## RAB5A Ras-related protein Rab-5A in Macaca fascicularis

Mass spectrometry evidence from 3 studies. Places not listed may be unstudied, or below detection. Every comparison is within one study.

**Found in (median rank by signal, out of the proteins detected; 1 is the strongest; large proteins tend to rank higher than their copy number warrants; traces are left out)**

* spinal cord  #650 of 5200 (1 study)
* cerebral cortex  #2200 of 5300 (1 study)
* liver  #2300 of 4300 (1 study)

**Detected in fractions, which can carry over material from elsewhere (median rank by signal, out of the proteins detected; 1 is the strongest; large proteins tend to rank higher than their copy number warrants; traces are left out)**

* cerebral cortex, synaptosomes  #670 of 7900 (1 study)